Danio rerio si:ch211-271b14.1 Zgc:152816 [A0A0N4SU43]

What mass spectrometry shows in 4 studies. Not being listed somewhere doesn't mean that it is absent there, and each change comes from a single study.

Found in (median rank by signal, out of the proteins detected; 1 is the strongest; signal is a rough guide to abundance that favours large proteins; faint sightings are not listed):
• larva [#1700 of 6000 (1 study)]
• PAC2 cells [#2000 of 6400 (1 study)]
• larval trunk [#2200 of 5700 (1 study)]
• liver [#2200 of 5200 (1 study)]